== Tb927.3.2440 AGC essential kinase 1 in Trypanosoma brucei ==

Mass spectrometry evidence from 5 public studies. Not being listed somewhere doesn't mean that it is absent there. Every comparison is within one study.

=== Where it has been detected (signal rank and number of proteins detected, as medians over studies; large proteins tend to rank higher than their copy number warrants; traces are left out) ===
• cultured cells; #1400 of 3700 (4 studies, 1200 to 1700)
• bloodstream form; #1800 of 3900 (1 study)

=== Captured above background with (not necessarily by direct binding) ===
• CARP3-BirA* proximity labelling vs control, in streptavidin pull-downs from Trypanosoma brucei bloodstream forms: 4.4× (n=3)